# Proteome of mouse postnatal cortical astrocytes cultured with bFGF alone [1-395 of 1186]

Astroglia were isolated from the cerebral cortex of 5–6-day-old C57BL/6J mice and expanded for 10 days in serum-containing medium with basic fibroblast growth factor (bFGF) but without epidermal growth factor (EGF). Oligodendrocyte precursors were shaken off before whole-cell lysates were analysed by label-free LC–MS/MS. This culture condition was developed to mimic the growth factor environment of injured brain tissue, where astrocytes are harder to convert directly into neurons.

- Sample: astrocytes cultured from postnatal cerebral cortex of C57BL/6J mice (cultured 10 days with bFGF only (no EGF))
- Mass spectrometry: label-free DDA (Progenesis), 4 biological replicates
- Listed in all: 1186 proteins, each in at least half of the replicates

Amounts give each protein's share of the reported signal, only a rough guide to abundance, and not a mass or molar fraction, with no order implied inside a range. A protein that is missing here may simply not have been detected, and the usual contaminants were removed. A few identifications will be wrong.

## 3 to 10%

| Symbol | Name |
| --- | --- |
| Actg1 | Actin, cytoplasmic 2 |
| Ckb | Creatine kinase B-type |
| Gfap | Glial fibrillary acidic protein |
| Vim | Vimentin |

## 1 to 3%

| Gene | Protein |
| --- | --- |
| Atp5f1b | ATP synthase F(1) complex catalytic subunit beta, mitochondrial |
| Eno1/Eno2/Eno3 | Alpha-enolase |
| Flna | Filamin-A |
| Gapdh | Glyceraldehyde-3-phosphate dehydrogenase |
| Hspa8 | Heat shock cognate 71 kDa protein |
| Myh9 | Myosin-9 |
| Prdx6 | MGI Symbol |

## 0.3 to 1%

| Gene name | Name |
| --- | --- |
| Aco2 | Aconitate hydratase, mitochondrial |
| Actn1/Actn3 | Alpha-actinin-1 |
| Actn4 | Alpha-actinin-4 |
| Ahnak | MGI Symbol |
| Akap12 | A-kinase anchor protein 12 |
| Aldoa | Fructose-bisphosphate aldolase A |
| Aldoc | Fructose-bisphosphate aldolase C |
| Atp1a1 | Sodium/potassium-transporting ATPase subunit alpha-1 |
| Atp5f1a | ATP synthase F(1) complex subunit alpha, mitochondrial |
| Calr | Calreticulin |
| Cltc | MGI Symbol |
| Cnn3 | Calponin-3 |
| Ctsd | Cathepsin D |
| Dpysl2 | Dihydropyrimidinase-related protein 2 |
| Eef1a1 | Elongation factor 1-alpha 1 |
| Eef2 | Elongation factor 2 |
| Fabp7 | Fatty acid-binding protein, brain |
| Flnb | Filamin-B |
| Fscn1 | Fascin |
| Glud1 | Glutamate dehydrogenase 1, mitochondrial |
| Hnrnpa2b1 | Heterogeneous nuclear ribonucleoproteins A2/B1 |
| Hsp90aa1 | Heat shock protein HSP 90-alpha |
| Hsp90ab1 | Heat shock protein HSP 90-beta |
| Hsp90b1 | Endoplasmin |
| Hspa5 | Endoplasmic reticulum chaperone BiP |
| Hspd1 | 60 kDa heat shock protein, mitochondrial |
| Lgals1 | Galectin-1 |
| Mdh2 | Malate dehydrogenase, mitochondrial |
| Nes | Nestin |
| Pdia3 | Protein disulfide-isomerase A3 |
| Pebp1 | Phosphatidylethanolamine-binding protein 1 |
| Pfn1 | Profilin-1 |
| Pgam1/Pgam2 | Phosphoglycerate mutase 1 |
| Pgk1/Pgk2 | Phosphoglycerate kinase 1 |
| Plec | Plectin |
| Ppic | Peptidyl-prolyl cis-trans isomerase C |
| Prdx1 | Peroxiredoxin-1 |
| Sptan1 | Spectrin alpha chain, non-erythrocytic 1 |
| Sptbn1 | Spectrin beta chain, non-erythrocytic 1 |
| Tagln | Transgelin |
| Tkt | Transketolase |
| Tpi1 | Triosephosphate isomerase |
| Uba1/Uba1y | Ubiquitin-like modifier-activating enzyme 1 |
| Vcp/Katnal2 | Transitional endoplasmic reticulum ATPase |
| Vdac1 | Non-selective voltage-gated ion channel VDAC1 |
| Wdr1 | WD repeat-containing protein 1 |
| Ywhae | 14-3-3 protein epsilon |
| Ywhaz | 14-3-3 protein zeta/delta |

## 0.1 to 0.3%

| Gene | Protein name |
| --- | --- |
| Acsbg1 | Long-chain-fatty-acid--CoA ligase ACSBG1 |
| Actbl2 | Beta-actin-like protein 2 |
| Aldh1l1 | Cytosolic 10-formyltetrahydrofolate dehydrogenase |
| Anxa1 | Annexin A1 |
| Anxa2 | Annexin A2 |
| Anxa3 | Annexin A3 |
| Anxa5 | Annexin A5 |
| Arhgdia | Rho GDP-dissociation inhibitor 1 |
| Atp1a2/Atp4a/Atp12a/… | Sodium/potassium-transporting ATPase subunit alpha-2 |
| Canx | Calnexin |
| Cap1/Cap2 | Adenylyl cyclase-associated protein 1 |
| Cct2 | T-complex protein 1 subunit beta |
| Cct3 | T-complex protein 1 subunit gamma |
| Cct5 | T-complex protein 1 subunit epsilon |
| Cct8 | T-complex protein 1 subunit theta |
| Cfl1 | MGI Symbol |
| Ckmt1/Ckmt2 | Creatine kinase U-type, mitochondrial |
| Clic1 | Chloride intracellular channel protein 1 |
| Ctsb | Cathepsin B |
| Cyb5r3 | NADH-cytochrome b5 reductase 3 |
| Ddah1 | N(G),N(G)-dimethylarginine dimethylaminohydrolase 1 |
| Dpysl3 | Dihydropyrimidinase-related protein 3 |
| Dync1h1 | Cytoplasmic dynein 1 heavy chain 1 |
| Eef1b | Elongation factor 1-beta |
| Eef1g | Elongation factor 1-gamma |
| Eif5a/Eif5a2 | Eukaryotic translation initiation factor 5A-1 |
| Esd | S-formylglutathione hydrolase |
| Ezr | Ezrin |
| Fasn | Fatty acid synthase |
| Fbxo2 | F-box only protein 2 |
| Fn1 | Fibronectin |
| Gdi1 | Rab GDP dissociation inhibitor alpha |
| Gdi2/Kcnv2 | Rab GDP dissociation inhibitor beta |
| Glul | Glutamine synthetase |
| Gm8991 | MGI Symbol |
| Gnai2/Gnai3/Gna12/… | Guanine nucleotide-binding protein G(i) subunit alpha-2 |
| Gpd2 | Glycerol-3-phosphate dehydrogenase, mitochondrial |
| Gpi | Glucose-6-phosphate isomerase |
| Gsn/Scin | Gelsolin |
| Gstm1/Gstm3/Gstm7/… | Glutathione S-transferase Mu 1 |
| H2bc4/H2bc1/H2bu2 | Histone H2B type 1-C/E/G |
| Hadha | Trifunctional enzyme subunit alpha, mitochondrial |
| Hist1h2aa | MGI Symbol |
| Hnrnpa1 | MGI Symbol |
| Hnrnpl | Heterogeneous nuclear ribonucleoprotein L |
| Hnrnpu | Heterogeneous nuclear ribonucleoprotein U |
| Hspa4 | MGI Symbol |
| Hspa9 | Stress-70 protein, mitochondrial |
| Ldha/Ldhc | L-lactate dehydrogenase A chain |
| Ldhb | L-lactate dehydrogenase B chain |
| Map4 | Microtubule-associated protein 4 |
| Marcks | Myristoylated alanine-rich C-kinase substrate |
| Mdh1 | Malate dehydrogenase, cytoplasmic |
| Msn | Moesin |
| Myl6/Myl6b/Myl1 | Myosin light polypeptide 6 |
| Nap1l1 | Nucleosome assembly protein 1-like 1 |
| Ncl | Nucleolin |
| Nme2 | Nucleoside diphosphate kinase B |
| Npm1 | Nucleophosmin |
| Oat | Ornithine aminotransferase, mitochondrial |
| Oxct1 | Succinyl-CoA:3-ketoacid coenzyme A transferase 1, mitochondrial |
| P4hb | Protein disulfide-isomerase |
| Pcx | MGI Symbol |
| Pdia4 | MGI Symbol |
| Pdia6 | MGI Symbol |
| Pdlim5 | PDZ and LIM domain protein 5 |
| Pfkp | MGI Symbol |
| Phgdh | D-3-phosphoglycerate dehydrogenase |
| Pkm | Pyruvate kinase PKM |
| Prdx2 | Peroxiredoxin-2 |
| Prdx5 | Peroxiredoxin-5, mitochondrial |
| Psap | MGI Symbol |
| Pygb | Glycogen phosphorylase, brain form |
| Rack1 | Small ribosomal subunit protein RACK1 |
| Ran/Rasl2-9 | GTP-binding nuclear protein Ran |
| Rpl3/Rpl3l | Large ribosomal subunit protein uL3 |
| Rpl4 | Large ribosomal subunit protein uL4 |
| Rplp0 | Large ribosomal subunit protein uL10 |
| Rplp2 | Large ribosomal subunit protein P2 |
| Rps3 | Small ribosomal subunit protein uS3 |
| Rps8 | Small ribosomal subunit protein eS8 |
| Rpsa | Small ribosomal subunit protein uS2 |
| Scrn1 | Secernin-1 |
| Sdha | Succinate dehydrogenase [ubiquinone] flavoprotein subunit, mitochondrial |
| Septin9 | Septin-9 |
| Serpinh1 | Serpin H1 |
| Skp1 | S-phase kinase-associated protein 1 |
| Slc1a3/Slc1a6 | Excitatory amino acid transporter 1 |
| Slc25a4/Slc25a31 | ADP/ATP translocase 1 |
| Slc25a5 | ADP/ATP translocase 2 |
| Tagln2 | Transgelin-2 |
| Tln1 | Talin-1 |
| Tpm4 | Tropomyosin alpha-4 chain |
| Tpt1 | Translationally-controlled tumor protein |
| Trim28 | Transcription intermediary factor 1-beta |
| Tubb5 | Tubulin beta-5 chain |
| Uchl1 | Ubiquitin carboxyl-terminal hydrolase isozyme L1 |
| Vcl | Vinculin |
| Ywhag | 14-3-3 protein gamma |
| Ywhaq | 14-3-3 protein theta |

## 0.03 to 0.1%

| Gene name | Description |
| --- | --- |
| Aars1 | Alanine--tRNA ligase, cytoplasmic |
| Acadl | MGI Symbol |
| Acadvl | Very long-chain specific acyl-CoA dehydrogenase, mitochondrial |
| Acat1 | Acetyl-CoA acetyltransferase, mitochondrial |
| Acta2/Actg2 | Actin, aortic smooth muscle |
| Actr2 | Actin-related protein 2 |
| Actr3 | Actin-related protein 3 |
| Adh5 | Alcohol dehydrogenase class-3 |
| Ahcy | Adenosylhomocysteinase |
| Akr1b1 | Aldo-keto reductase family 1 member B1 |
| Aldh2/Aldh1a3 | Aldehyde dehydrogenase, mitochondrial |
| Aldh7a1 | Alpha-aminoadipic semialdehyde dehydrogenase |
| Anp32a | Acidic leucine-rich nuclear phosphoprotein 32 family member A |
| Anp32e | Acidic leucine-rich nuclear phosphoprotein 32 family member E |
| Ap2b1 | AP-2 complex subunit beta |
| Asap2 | MGI Symbol |
| Asrgl1 | Isoaspartyl peptidase/L-asparaginase |
| Ass1 | Argininosuccinate synthase |
| Atp1b1 | Sodium/potassium-transporting ATPase subunit beta-1 |
| Atp1b2 | Sodium/potassium-transporting ATPase subunit beta-2 |
| Atp2a2/Atp2a3/Atp2a1 | Sarcoplasmic/endoplasmic reticulum calcium ATPase 2 |
| Atp5c1 | MGI Symbol |
| Atp5pd | ATP synthase peripheral stalk subunit d, mitochondrial |
| Atp5po | ATP synthase peripheral stalk subunit OSCP, mitochondrial |
| Atp6v1a | V-type proton ATPase catalytic subunit A |
| Atp6v1b2/Atp6v1b1 | V-type proton ATPase subunit B, brain isoform |
| Bsg | Basigin |
| Btf3l4 | Transcription factor BTF3 homolog 4 |
| C1qbp | MGI Symbol |
| Cald1 | MGI Symbol |
| Cand1 | Cullin-associated NEDD8-dissociated protein 1 |
| Capn2 | Calpain-2 catalytic subunit |
| Caprin1 | Caprin-1 |
| Capza1 | MGI Symbol |
| Capza2 | F-actin-capping protein subunit alpha-2 |
| Capzb | F-actin-capping protein subunit beta |
| Cavin1 | Caveolae-associated protein 1 |
| Cct4 | T-complex protein 1 subunit delta |
| Cct6a | MGI Symbol |
| Cct7 | T-complex protein 1 subunit eta |
| Cd81 | CD81 antigen |
| Cdc42/Rhoq | Cell division control protein 42 homolog |
| Cdh2 | Cadherin-2 |
| Ckap4 | Cytoskeleton-associated protein 4 |
| Clic4 | Chloride intracellular channel protein 4 |
| Cndp2 | Cytosolic non-specific dipeptidase |
| Cnn1 | Calponin-1 |
| Cotl1 | Coactosin-like protein |
| Cox4i1 | Cytochrome c oxidase subunit 4 isoform 1, mitochondrial |
| Cs | Citrate synthase, mitochondrial |
| Ctnna1 | Catenin alpha-1 |
| Ctnnb1 | Catenin beta-1 |
| Cttn | MGI Symbol |
| Cyb5b | Cytochrome b5 type B |
| Cycs | Cytochrome c, somatic |
| Dars1 | Aspartate--tRNA ligase, cytoplasmic |
| Dbi | Acyl-CoA-binding protein |
| Dbn1 | Drebrin |
| Dctn2 | Dynactin subunit 2 |
| Ddost | Dolichyl-diphosphooligosaccharide--protein glycosyltransferase 48 kDa subunit |
| Ddx3x/Ddx4/Ddx3y | ATP-dependent RNA helicase DDX3X |
| Dhrs1 | Dehydrogenase/reductase SDR family member 1 |
| Dhx9 | MGI Symbol |
| Dld | Dihydrolipoyl dehydrogenase, mitochondrial |
| Dlst | Dihydrolipoyllysine-residue succinyltransferase component of 2-oxoglutarate dehydrogenase complex, mitochondrial |
| Dnaja2 | DnaJ homolog subfamily A member 2 |
| Dnpep | Aspartyl aminopeptidase |
| Dync1i2 | Cytoplasmic dynein 1 intermediate chain 2 |
| Dynll1 | Dynein light chain 1, cytoplasmic |
| Eif2s1 | Eukaryotic translation initiation factor 2 subunit 1 |
| Eif4a1 | Eukaryotic initiation factor 4A-I |
| Epb41l2 | Band 4.1-like protein 2 |
| Ephx1 | Epoxide hydrolase 1 |
| Eprs1 | Bifunctional glutamate/proline--tRNA ligase |
| Erlin2/Erlin1 | Erlin-2 |
| Etfa | Electron transfer flavoprotein subunit alpha, mitochondrial |
| Etfb | Electron transfer flavoprotein subunit beta |
| Fabp5 | Fatty acid-binding protein 5 |
| Fh | Fumarate hydratase, mitochondrial |
| Fhl1 | Four and a half LIM domains protein 1 |
| Fkbp3 | Peptidyl-prolyl cis-trans isomerase FKBP3 |
| Flnc | Filamin-C |
| Fus | MGI Symbol |
| G6pdx | Glucose-6-phosphate 1-dehydrogenase X |
| Ganab | Neutral alpha-glucosidase AB |
| Glo1 | MGI Symbol |
| Gm10036 | MGI Symbol |
| Gm16477 | MGI Symbol |
| Gm7536 | MGI Symbol |
| Gm9396 | MGI Symbol |
| Gnao1 | Guanine nucleotide-binding protein G(o) subunit alpha |
| Gnb2/Gnb3/Gnb4 | Guanine nucleotide-binding protein G(I)/G(S)/G(T) subunit beta-2 |
| Got2 | Aspartate aminotransferase, mitochondrial |
| Gstp1/Gstp2 | Glutathione S-transferase P 1 |
| Hadh | Hydroxyacyl-coenzyme A dehydrogenase, mitochondrial |
| Hadhb | Trifunctional enzyme subunit beta, mitochondrial |
| Hdlbp | Vigilin |
| Hint1 | Adenosine 5'-monophosphoramidase HINT1 |
| Hk1/Hk2 | Hexokinase-1 |
| Hmgb1 | High mobility group protein B1 |
| Hmgcs1/Hmgcs2 | Hydroxymethylglutaryl-CoA synthase, cytoplasmic |
| Hnrnpa0 | Heterogeneous nuclear ribonucleoprotein A0 |
| Hnrnpab | Heterogeneous nuclear ribonucleoprotein A/B |
| Hnrnpc | Heterogeneous nuclear ribonucleoproteins C1/C2 |
| Hnrnpd | Heterogeneous nuclear ribonucleoprotein D0 |
| Hnrnpdl | MGI Symbol |
| Hnrnpf | Heterogeneous nuclear ribonucleoprotein F |
| Hnrnpk | Heterogeneous nuclear ribonucleoprotein K |
| Hnrnpm | Heterogeneous nuclear ribonucleoprotein M |
| Hsd17b12 | Very-long-chain 3-oxoacyl-CoA reductase |
| Hsd17b4 | Peroxisomal multifunctional enzyme type 2 |
| Htra1 | Serine protease HTRA1 |
| Hyou1 | Hypoxia up-regulated protein 1 |
| Idh1 | Isocitrate dehydrogenase [NADP] cytoplasmic |
| Idh2 | Isocitrate dehydrogenase [NADP], mitochondrial |
| Idh3a | Isocitrate dehydrogenase [NAD] subunit alpha, mitochondrial |
| Idh3g | Isocitrate dehydrogenase [NAD] subunit gamma 1, mitochondrial |
| Immt | MICOS complex subunit Mic60 |
| Ipo5 | Importin-5 |
| Iqgap1 | Ras GTPase-activating-like protein IQGAP1 |
| Itgb1 | Integrin beta-1 |
| Kpnb1 | Importin subunit beta-1 |
| Lcp1 | Plastin-2 |
| Lmna | Prelamin-A/C |
| Lmnb1 | Lamin-B1 |
| Map1b | Microtubule-associated protein 1B |
| Mapre1/Mapre3 | Microtubule-associated protein RP/EB family member 1 |
| Matr3 | Matrin-3 |
| Me1 | NADP-dependent malic enzyme |
| Mtco2 | Cytochrome c oxidase subunit 2 |
| Myo6 | Unconventional myosin-VI |
| Naca | Nascent polypeptide-associated complex subunit alpha |
| Nars | MGI Symbol |
| Ncam1 | MGI Symbol |
| Ndrg2 | Protein NDRG2 |
| Ndufs1 | NADH-ubiquinone oxidoreductase 75 kDa subunit, mitochondrial |
| Nono | Non-POU domain-containing octamer-binding protein |
| Npepps | Puromycin-sensitive aminopeptidase |
| P4ha1 | Prolyl 4-hydroxylase subunit alpha-1 |
| Park7 | Parkinson disease protein 7 homolog |
| Pcbp1 | Poly(rC)-binding protein 1 |
| Pcbp2/Hltf | Poly(rC)-binding protein 2 |
| Pdgfra/Mapk3 | Platelet-derived growth factor receptor alpha |
| Pdhb | Pyruvate dehydrogenase E1 component subunit beta, mitochondrial |
| Pea15 | Astrocytic phosphoprotein PEA-15 |
| Pfkm | ATP-dependent 6-phosphofructokinase, muscle type |
| Pgd | 6-phosphogluconate dehydrogenase, decarboxylating |
| Ppa1 | Inorganic pyrophosphatase |
| Ppib | Peptidyl-prolyl cis-trans isomerase B |
| Ppp2ca/Ppp2cb | Serine/threonine-protein phosphatase 2A catalytic subunit alpha isoform |
| Ppp2r1a | Serine/threonine-protein phosphatase 2A 65 kDa regulatory subunit A alpha isoform |
| Prdx3 | Thioredoxin-dependent peroxide reductase, mitochondrial |
| Prkcsh | Glucosidase 2 subunit beta |
| Psat1 | Phosphoserine aminotransferase |
| Psma4 | Proteasome subunit alpha type-4 |
| Psma7/Psma8 | Proteasome subunit alpha type-7 |
| Psmc2 | 26S proteasome regulatory subunit 7 |
| Psmc6 | 26S proteasome regulatory subunit 10B |
| Psmd1 | 26S proteasome non-ATPase regulatory subunit 1 |
| Psmd11 | 26S proteasome non-ATPase regulatory subunit 11 |
| Ptbp1/Ptbp3 | Polypyrimidine tract-binding protein 1 |
| Ptges3 | Prostaglandin E synthase 3 |
| Rab11b | Ras-related protein Rab-11B |
| Rab31/Rab22a | Ras-related protein Rab-31 |
| Rab7a | Ras-related protein Rab-7a |
| Ranbp1 | Ran-specific GTPase-activating protein |
| Rangap1 | Ran GTPase-activating protein 1 |
| Rcn1 | Reticulocalbin-1 |
| Rcn2 | Reticulocalbin-2 |
| Rhoa/Rhoc | Transforming protein RhoA |
| Rida | 2-iminobutanoate/2-iminopropanoate deaminase |
| Rnh1 | Ribonuclease inhibitor |
| Rpl10a | MGI Symbol |
| Rpl13 | Large ribosomal subunit protein eL13 |
| Rpl15 | Large ribosomal subunit protein eL15 |
| Rpl18 | Large ribosomal subunit protein eL18 |
| Rpl18a | Large ribosomal subunit protein eL20 |
| Rpl22 | Large ribosomal subunit protein eL22 |
| Rpl30 | Large ribosomal subunit protein eL30 |
| Rpl5 | Large ribosomal subunit protein uL18 |
| Rpl6 | Large ribosomal subunit protein eL6 |
| Rpl7 | Large ribosomal subunit protein uL30 |
| Rpl9 | Large ribosomal subunit protein uL6 |
| Rplp1 | Large ribosomal subunit protein P1 |
| Rpn1 | Dolichyl-diphosphooligosaccharide--protein glycosyltransferase subunit 1 |
| Rpn2 | MGI Symbol |
| Rps12 | MGI Symbol |
| Rps14 | Small ribosomal subunit protein uS11 |
| Rps17 | Small ribosomal subunit protein eS17 |
| Rps18 | Small ribosomal subunit protein uS13 |
| Rps19 | MGI Symbol |
| Rps2 | Small ribosomal subunit protein uS5 |
| Rps3a | Small ribosomal subunit protein eS1 |
| Rps4x | Small ribosomal subunit protein eS4 |
| Rps5 | Small ribosomal subunit protein uS7 |
| Rps7 | Small ribosomal subunit protein eS7 |
| Rrbp1 | Ribosome-binding protein 1 |
| Rsu1 | MGI Symbol |
| Rtn1 | Reticulon-1 |
| S100a11 | Protein S100-A11 |
| Sept7 | MGI Symbol |
| Septin2 | Septin-2 |
| Set | Protein SET |
| Slc1a2 | Excitatory amino acid transporter 2 |
| Slc25a3 | Solute carrier family 25 member 3 |
| Snd1 | Staphylococcal nuclease domain-containing protein 1 |
| Sod1 | Superoxide dismutase [Cu-Zn] |
| Srsf1 | Serine/arginine-rich splicing factor 1 |
| St13 | MGI Symbol |
| Stip1 | Stress-induced-phosphoprotein 1 |
| Stmn1/Stmn2/Stmn4 | Stathmin |
| Suclg1/Cfap206 | Succinate--CoA ligase [ADP/GDP-forming] subunit alpha, mitochondrial |
| Syncrip | Heterogeneous nuclear ribonucleoprotein Q |
| Taldo1 | Transaldolase |
| Tcp1 | T-complex protein 1 subunit alpha |
| Thy1 | Thy-1 membrane glycoprotein |
| Tjp1 | MGI Symbol |
| Tpm1 | Tropomyosin alpha-1 chain |
| Tpm3 | Tropomyosin alpha-3 chain |
| Tubb2b | Tubulin beta-2B chain |
| Tubb4b | Tubulin beta-4B chain |
| Tubb6 | Tubulin beta-6 chain |
| Tufm | Elongation factor Tu, mitochondrial |
| Twf1 | Twinfilin-1 |
| Txndc5 | Thioredoxin domain-containing protein 5 |
| Txnrd1 | Thioredoxin reductase 1, cytoplasmic |
| Ube2l3 | Ubiquitin-conjugating enzyme E2 L3 |
| Ugp2 | UTP--glucose-1-phosphate uridylyltransferase |
| Uqcrc1 | Cytochrome b-c1 complex subunit 1, mitochondrial |
| Uqcrc2 | Cytochrome b-c1 complex subunit 2, mitochondrial |
| Usp5 | Ubiquitin carboxyl-terminal hydrolase 5 |
| Vdac2 | Non-selective voltage-gated ion channel VDAC2 |
| Vdac3 | Non-selective voltage-gated ion channel VDAC3 |
| Vps35 | Vacuolar protein sorting-associated protein 35 |
| Ywhab | 14-3-3 protein beta/alpha |
| Ywhah | 14-3-3 protein eta |

Cytoskeletal and intermediate-filament proteins dominate the top of the list, including vimentin and GFAP; with nestin, also detected, these mark reactive or immature astroglia. Glycolytic enzymes, creatine kinase B and the astrocyte-enriched brain fatty acid-binding protein (Fabp7) and aldolase C are also abundant. Primary cultures of this kind can carry some microglia and other non-astrocytic cells.